== Peroxisomal biogenesis factor 11 (pex11), Schizosaccharomyces pombe ==

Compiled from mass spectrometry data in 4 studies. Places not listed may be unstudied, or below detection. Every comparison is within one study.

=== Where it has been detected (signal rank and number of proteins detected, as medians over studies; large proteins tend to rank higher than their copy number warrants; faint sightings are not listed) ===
- cultured cells: no. 700 of 2400 (3 studies, 510 to 830)

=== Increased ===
- Schizosaccharomyces pombe whole-cell lysates; phosphate-free medium for 8 h vs before starvation: 1.3x
- Schizosaccharomyces pombe whole-cell lysates; phosphate-free medium for 12 h vs before starvation: 1.4x
- Schizosaccharomyces pombe whole-cell lysates; phosphate-free medium for 24 h vs before starvation: 1.8x